== Felis catus CP – Ceruloplasmin ==

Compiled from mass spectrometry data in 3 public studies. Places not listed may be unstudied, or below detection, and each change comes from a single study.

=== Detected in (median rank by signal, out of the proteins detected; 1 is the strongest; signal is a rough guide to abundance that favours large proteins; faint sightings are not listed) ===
- blood serum	#84 of 1600 (1 study)
- connective tissue	#380 of 1800 (1 study)
- oocytes	#2000 of 3200 (1 study)